**Mus musculus Csdc2, Cold shock domain-containing protein C2 [Q91YQ3]**

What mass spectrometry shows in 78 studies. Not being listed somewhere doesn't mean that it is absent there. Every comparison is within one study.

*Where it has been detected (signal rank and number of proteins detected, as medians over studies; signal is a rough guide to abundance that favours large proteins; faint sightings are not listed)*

  dentate gyrus | #1400 of 4700 (1 study)
  cerebellum | #1700 of 6300 (6 studies, 1100 to 3300)
  hypothalamus | #2000 of 6200 (4 studies, 710 to 3300)
  olfactory bulb | #1600 of 3600 (3 studies, 730 to 1900)
  hippocampal graft (Homo sapiens with Mus musculus) | #2500 of 7600 (1 study)
  astrocytes | #2700 of 6800 (2 studies, 2200 to 3200)
  hippocampal neurons | #3000 of 7300 (2 studies, 2600 to 3400)
  cortical neurons | #2900 of 6500 (2 studies, 2300 to 3500)
  retina | #2900 of 6100 (2 studies, 2000 to 3800)
  brain | #3100 of 6700 (17 studies, middle half 2800 to 3700)
  cerebral cortex | #3200 of 6900 (6 studies, 2500 to 4600)
  brainstem | #2800 of 5000 (2 studies, 2200 to 3300)
  nucleus accumbens | #2900 of 5400 (1 study)
  cortex | #3200 of 6700 (1 study)
  hippocampus | #3200 of 6600 (10 studies, middle half 3000 to 3700)
  heart | #2800 of 4500 (8 studies, middle half 2300 to 2900)
  striatum | #3800 of 7200 (4 studies, 2400 to 5100)
  embryonic cerebral cortex | #3400 of 5300 (1 study)
  prefrontal cortex | #3900 of 6400 (1 study)
  right atrium | #3600 of 5500 (1 study)
  thalamus | #4600 of 8800 (1 study)
  left ventricle | #3600 of 5200 (2 studies, 3400 to 3800)
  testis | #5100 of 8900 (2 studies, 4800 to 5400)
  lung fibroblasts | #4800 of 7100 (1 study)
  primary neurons | #5700 of 9200 (1 study)
  liver | #7100 of 11000 (1 study)

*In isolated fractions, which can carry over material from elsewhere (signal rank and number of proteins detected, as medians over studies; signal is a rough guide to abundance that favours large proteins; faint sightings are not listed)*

  brain, peptide fraction (molecular weight cut-off filtrate) | #90 of 630 (1 study)

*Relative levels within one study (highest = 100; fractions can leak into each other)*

  brain 100, liver 22, kidney 16
  olfactory bulb 100, cerebellum 98, tectum 57, striatum 52, down to hippocampus 32

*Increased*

  32 °C vs 37 °C, both in 350 mOsm/l medium [quiescent primary lung fibroblasts from mice, grown to confluence in culture]: 1.4× (n=2)
  14-week-old vs 4-week-old females [sciatic nerve of C57BL/6J mice]: 1.9× (n=3)

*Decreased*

  heterozygous Chchd10 mutant knock-in vs wild type [heart tissue of mice]: 1.6× (n=4)

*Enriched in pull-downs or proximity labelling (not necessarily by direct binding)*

  astrocyte TurboID pull-down vs tdTomato control pull-down, both LPS-injected [streptavidin pull-downs of biotinylated proteins from cortex of adult mice with astrocyte-specific AAV expression]: quantified only in TurboID LPS (n=3)
  anti-IgLON5 antibody-induced IgLON5 cluster proximity labeling vs control IgG labeling [primary hippocampal neurons from wild-type neonatal mice cultured to DIV12, biotinylated by antibody-guided proximity labeling]: 2.8× (n=4)

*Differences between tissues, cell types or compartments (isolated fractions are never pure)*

  brain capillary fraction vs whole brain lysate [Mus musculus]: quantified only in whole brain (n=4)
  cerebellum vs frontal cortex [Mus musculus]: 2.1× higher (n=8)
  kidney vs brain [Mus musculus]: 6.2× lower (n=2)
  liver vs brain [Mus musculus]: 4.6× lower (n=2)

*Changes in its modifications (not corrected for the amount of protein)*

  S48 phosphorylation (Q91YQ3): HBSS starvation (1 h) vs fed DMEM, in ULK1-re-expressing cells [ULK1/ULK2 double knockout mouse embryonic fibroblasts]: 4.1× lower (n=5)
  S48 phosphorylation (Q91YQ3): enalapril and metoprolol vs saline, in sham-operated mice [left ventricle tissue of adult mice]: 3.4× higher (n=6)
  S48 phosphorylation (Q91YQ3): high KCl (56 mM, 5 min) vs low KCl (5.6 mM, 5 min) [cultured hippocampal neurons from mouse embryos (DIV21)]: 2.2× lower (n=4)
  S59 phosphorylation (Q91YQ3): norepinephrine (30 min) vs untreated [isolated pancreatic islets of mice]: 1.3× lower (n=3)